TCDM_04587 DNA repair protein RAD50, Trypanosoma cruzi [V5BQC9]

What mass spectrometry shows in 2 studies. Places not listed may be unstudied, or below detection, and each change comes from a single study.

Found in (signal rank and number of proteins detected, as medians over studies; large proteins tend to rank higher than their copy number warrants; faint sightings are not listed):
cultured cells (Trypanosoma cruzi with Rattus norvegicus)	#1200 of 3100 (1 study)
cultured cells	#1400 of 3400 (2 studies, 920 to 1800)

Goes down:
metacyclic trypomastigotes vs epimastigotes, in Trypanosoma cruzi Sylvio X10 metacyclic trypomastigotes purified from culture vs Trypanosoma cruzi Sylvio X10 epimastigotes from axenic culture: 1.6-fold (n=4)
amastigotes vs epimastigotes, in Trypanosoma cruzi Sylvio X10 amastigotes purified from infected H9-C2 cardiomyocyte cultures vs Trypanosoma cruzi Sylvio X10 epimastigotes from axenic culture: 1.4-fold (n=4)
cell-derived trypomastigotes vs epimastigotes, in Trypanosoma cruzi Sylvio X10 cell culture-derived trypomastigotes from infected H9-C2 cardiomyocyte cultures vs Trypanosoma cruzi Sylvio X10 epimastigotes from axenic culture: 1.8-fold (n=4)